**Cell wall synthesis protein Wag31 (wag31) in Mycolicibacterium smegmatis [A0R006]**

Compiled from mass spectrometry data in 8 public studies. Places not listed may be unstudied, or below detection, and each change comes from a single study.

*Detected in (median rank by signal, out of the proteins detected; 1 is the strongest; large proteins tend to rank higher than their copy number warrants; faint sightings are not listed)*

- cultured cells [rank 100 of 2800 (7 studies, 16 to 180)]

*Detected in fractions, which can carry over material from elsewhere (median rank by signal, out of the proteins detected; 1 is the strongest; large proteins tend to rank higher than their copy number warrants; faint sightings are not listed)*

- cultured cells, ribosomes [rank 130 of 3100 (1 study)]
- cultured cells, soluble fraction [rank 270 of 1600 (1 study)]